Title: Polar metabolites (HILIC negative mode) in human left ventricle: ischaemic cardiomyopathy with diabetes versus donor hearts

Left ventricular muscle came from hearts explanted at transplantation in patients with end-stage ischaemic cardiomyopathy, which is heart failure due to coronary artery disease, combined with diabetes. It was compared with left ventricle from healthy donor hearts that could not be used for transplantation. Tissue was snap-frozen within about 40 minutes of aortic cross-clamp. Organic acids, sugar phosphates, nucleotides and related compounds were measured by targeted HILIC LC-MS/MS in negative ion mode, and the diabetic patients were on metformin and insulin.

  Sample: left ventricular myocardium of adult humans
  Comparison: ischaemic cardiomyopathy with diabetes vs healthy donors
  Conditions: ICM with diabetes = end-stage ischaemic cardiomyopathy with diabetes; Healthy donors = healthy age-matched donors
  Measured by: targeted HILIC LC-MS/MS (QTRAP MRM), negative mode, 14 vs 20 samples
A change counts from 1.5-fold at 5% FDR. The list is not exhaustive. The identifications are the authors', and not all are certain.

Of 72 compounds compared, 2 were higher and 2 lower in “ICM with diabetes” than in “Healthy donors”.

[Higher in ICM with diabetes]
{"name": "Biotin", "fold change": "2×", "same direction in": "13/14", "q": 0.01}
{"name": "Fructose 1,6-bisphosphate", "fold change": "1.7×", "same direction in": "12/14", "q": 0.02}

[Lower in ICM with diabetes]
{"name": "S-Adenosylhomocysteine", "fold change": "1.6×", "same direction in": "13/14", "q": 0.001}
{"name": "Oxaloacetic acid", "fold change": "1.6×", "same direction in": "14/14", "q": 0.006}

The vitamin biotin and the glycolytic intermediate fructose 1,6-bisphosphate are higher in the failing hearts. S-adenosylhomocysteine and the citric acid cycle intermediate oxaloacetate are lower. Oxaloacetate is chemically unstable, so its measured level is sensitive to sample handling.